Mytilus galloprovincialis Staphylococcal nuclease domain-containing protein 1 (MGAL_10B092222A)

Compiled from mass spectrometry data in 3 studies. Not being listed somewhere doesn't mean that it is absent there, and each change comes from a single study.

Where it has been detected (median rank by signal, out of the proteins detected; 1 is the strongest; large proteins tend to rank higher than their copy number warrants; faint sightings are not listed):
* gill [no. 160 of 3600 (1 study)]
* hemocytes [no. 110 of 1100 (1 study)]
* oocytes [no. 230 of 2700 (1 study)]